# Vps8 (Vacuolar protein sorting-associated protein 8 homolog), Mus musculus [Q0P5W1]

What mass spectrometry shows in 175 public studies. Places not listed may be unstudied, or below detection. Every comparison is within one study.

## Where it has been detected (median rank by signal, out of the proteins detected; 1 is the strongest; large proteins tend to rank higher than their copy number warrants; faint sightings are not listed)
  embryo head: no. 1100 of 7400 (1 study)
  liver sinusoidal endothelial cells: no. 1300 of 6500 (1 study)
  primary neurons: no. 1600 of 9200 (1 study)
  thalamus: no. 1900 of 8800 (1 study)
  glomeruli: no. 2200 of 9700 (1 study)
  liver endothelial cells: no. 1600 of 4100 (1 study)
  IMG microglial cells: no. 2300 of 7700 (2 studies, 1100 to 3500)
  Hepa 1-6 cells: no. 2300 of 7800 (1 study)
  podocytes: no. 2300 of 7400 (1 study)
  mIMCD3 cells: no. 2100 of 5400 (1 study)
  midbrain: no. 2100 of 5100 (1 study)
  cortical neurons (Mus musculus with West Nile virus): no. 2200 of 4800 (1 study)
  B16-F10 cells: no. 2700 of 7400 (1 study)
  cortical astrocytes: no. 2600 of 6500 (1 study)
  striatum: no. 2800 of 7200 (4 studies, 1400 to 3700)
  peritoneal exudate cells: no. 2300 of 4700 (1 study)
  mini-oocytes: no. 2700 of 6000 (1 study)
  corpus callosum: no. 2500 of 5100 (2 studies, 1900 to 3000)
  brain: no. 2700 of 6100 (23 studies, middle half 2300 to 3600)
  NSC-34 cells: no. 2800 of 6300 (1 study)
  peritoneal mast cells: no. 2400 of 4700 (1 study)
  alveolar macrophages: no. 2300 of 4000 (1 study)
  prefrontal cortex: no. 2700 of 5600 (4 studies, 1600 to 3000)
  spinal cord: no. 3000 of 6900 (1 study)
  hippocampus: no. 2900 of 6000 (16 studies, middle half 2600 to 3600)
  forebrain: no. 3300 of 7600 (1 study)
  bone marrow-derived macrophages: no. 3000 of 6400 (4 studies, 1900 to 4300)
  B cells: no. 3100 of 6800 (2 studies, 3000 to 3300)
  cortical neurons: no. 3000 of 6000 (5 studies, 2000 to 3800)
  cerebral cortex: no. 3100 of 6800 (7 studies, 1100 to 3600)
  subcutaneous adipose tissue: no. 3600 of 8700 (1 study)
  visceral adipose tissue: no. 3600 of 8700 (1 study)
  colon epithelial cells: no. 3400 of 7700 (1 study)
  pancreatic islets: no. 3600 of 8500 (2 studies, 3400 to 3800)
  testis: no. 3700 of 8900 (2 studies, 2800 to 4600)
  retina: no. 3100 of 6100 (5 studies, 2300 to 3900)
  activated B cells: no. 3600 of 7800 (2 studies, 2500 to 4600)
  N9 microglia: no. 3200 of 6300 (1 study)
  preosteoclasts: no. 3000 of 5600 (1 study)
  kidney: no. 3600 of 7700 (6 studies, 1800 to 5700)
  CD8+ T cells: no. 3600 of 7700 (1 study)
  E0771 cells: no. 3200 of 6000 (1 study)
  hippocampal neurons: no. 3500 of 7300 (2 studies, 3200 to 3900)
  pancreas: no. 3700 of 7900 (1 study)
  liver: no. 3600 of 7300 (13 studies, middle half 3300 to 4500)
  dentate gyrus: no. 3000 of 4700 (1 study)
  spinal cord stem cell cultures: no. 3100 of 4900 (1 study)
  MIN6 cells: no. 4000 of 8300 (1 study)
  small intestine: no. 3700 of 6900 (1 study)
  microglia: no. 3600 of 6300 (7 studies, 2500 to 4900)
  colon: no. 4300 of 8700 (2 studies, 2300 to 6200)
  hypothalamus: no. 3800 of 6700 (4 studies, 2200 to 4800)
  lung: no. 3800 of 6800 (8 studies, middle half 3200 to 4400)
  cultured microglia: no. 3900 of 7000 (1 study)
  spinal cord macrophages: no. 4300 of 8400 (1 study)
  brown adipose tissue: no. 3800 of 6600 (2 studies, 2900 to 4700)
  nucleus accumbens: no. 3500 of 5400 (1 study)
  activated CD4+ T cells: no. 3300 of 4800 (1 study)
  kidney glomerulus: no. 4500 of 8800 (1 study)
  CD4+ T cells: no. 4000 of 7100 (2 studies, 3800 to 4200)
  BV-2 cells: no. 4300 of 8100 (1 study)
  cerebellum: no. 3900 of 6600 (5 studies, 3000 to 4700)
  hepatocytes: no. 4500 of 7700 (2 studies, 3500 to 5400)
  MutuDC cells: no. 4100 of 6400 (1 study)
  B16 cells: no. 3800 of 5600 (1 study)
  spleen: no. 4600 of 8100 (5 studies, 4200 to 5500)
  dorsal root ganglion: no. 4900 of 8800 (2 studies, 4900 to 5000)
  embryonic stem cells: no. 4500 of 7200 (1 study)
  tenocytes: no. 4100 of 6200 (1 study)
  embryonic fibroblasts: no. 4300 of 6700 (5 studies, 2300 to 6000)
  Th2 cells: no. 4500 of 7200 (1 study)
  C2C12 cells: no. 4600 of 7200 (1 study)
  stomach: no. 4600 of 7100 (1 study)
  cardiac outflow tract: no. 4300 of 6200 (1 study)
  ML-1 cells: no. 4600 of 7100 (1 study)
  thoracic aorta: no. 4900 of 7900 (1 study)
  lung fibroblasts: no. 4700 of 7100 (1 study)
  peritoneal macrophages: no. 4700 of 6800 (1 study)
  blood progenitor cells: no. 5200 of 8300 (1 study)
  subcutaneous white adipose tissue: no. 4800 of 6900 (2 studies, 4000 to 5600)

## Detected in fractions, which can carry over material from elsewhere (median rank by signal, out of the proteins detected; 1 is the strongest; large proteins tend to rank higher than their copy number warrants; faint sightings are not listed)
  cerebral cortex, synaptoneurosomes: no. 1200 of 8600 (1 study)
  brain microvessels, microvascular fragments: no. 2100 of 9100 (1 study)
  cerebral cortex, cytosol: no. 2400 of 8200 (1 study)

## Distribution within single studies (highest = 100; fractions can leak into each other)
  dorsal spinal cord 100, dorsal root ganglion 58, paw skin 49, sciatic nerve 42

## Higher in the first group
  Compound 27 Elovl1 inhibitor (7 days) vs vehicle — membrane fraction of bone marrow cells from INR leukemic mice co-cultured with bone marrow endothelial cells — 1.8× (n=3)
  IgE and IL-33 vs untreated — cultured primary mouse mast cells — 1.9× (n=4)
  4F mini-oocytes (day 21) vs in vivo fully grown oocytes — oocyte-like cells (mini-oocytes) induced in culture from mouse embryonic stem cells vs fully grown oocytes collected from ovaries of mice — 3× (n=3)
  8F mini-oocytes (day 21) vs in vivo fully grown oocytes — oocyte-like cells (mini-oocytes) induced in culture from mouse embryonic stem cells vs fully grown oocytes collected from ovaries of mice — 2.4× (n=3)
  P0 vs E17 — neocortex lysate of CD-1 mice — 1.6× (n=3)

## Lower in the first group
  LPS + IL-4 stimulation vs naive — primary B cells from mouse lymph nodes, activated in culture — 2.9× (n=3)
  activated vs naive — primary B cells from mouse lymph nodes — 1.6× (n=3)
  anti-CD40 (40 h) vs naive — B cells purified from lymph nodes of adult C57BL/6 mice — 1.6× (n=3)
  anti-CD40 + IL-4 (40 h) vs naive — B cells purified from lymph nodes of adult C57BL/6 mice — 1.8× (n=3)
  anti-IgM (40 h) vs naive — B cells purified from lymph nodes of adult C57BL/6 mice — 2.6× (n=3)
  anti-IgM + anti-CD40 (40 h) vs naive — B cells purified from lymph nodes of adult C57BL/6 mice — 2.4× (n=3); this study has 2 more such comparisons
  wild-type C. rodentium-attached cells (6 dpi) vs uninfected — EpCAM+ colonic epithelial cells sorted from distal colon of C57BL/6 mice — 1.6× (n=3)
  CRM12 C. rodentium-attached cells (6 dpi) vs uninfected — EpCAM+ colonic epithelial cells sorted from distal colon of C57BL/6 mice — 1.5× (n=3)
  30% caloric restriction vs ad libitum feeding, both with vehicle — kidney of adult male C57Bl6 mice — quantified only in ad libitum (n=5)
  CpG vs mock — MutuDC dendritic cell line from mouse — 2.4× (n=3)
  early pachytene vs zygotene spermatocytes — sorted male germ cells from mouse testis — 1.9× (n=3)
  IRE1 knockout vs wild type — murine T cells — 1.6× (n=3)

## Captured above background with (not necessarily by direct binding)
  TMEM192-3xHA anti-HA LysoIP vs untagged background, cells expressing human APOE4 — anti-HA lysosome immunoprecipitates from mouse Neuro-2a neuroblastoma cells — 690× (n=3)

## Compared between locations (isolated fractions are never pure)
  dorsal spinal cord vs dorsal root ganglia — Mus musculus — 1.8× higher (n=6)
  villi vs crypts, both pair-fed — Mus musculus — 3.7× higher (n=7)
  kidney vs brain — Mus musculus — 1.6× lower (n=2)
  kidney vs liver, ZT10 — Mus musculus nuclear extract — 2.2× higher (n=3)
  liver vs brain — Mus musculus — 1.6× lower (n=2)
  liver vs brain — Mus musculus — 1.3× lower (n=2)

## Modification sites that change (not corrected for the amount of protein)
  S26 phosphorylation (Q0P5W1): human ULK1 re-expression vs vector control, both starved in HBSS — ULK1/ULK2 double knockout mouse embryonic fibroblasts — 11× higher (n=5)
  Y1256 phosphotyrosine (Q0P5W1): Fgfr2 lacking exon 18 vs full-length Fgfr2 — mouse NMuMG mammary epithelial cells stably expressing the indicated construct — 2.2× lower (n=3)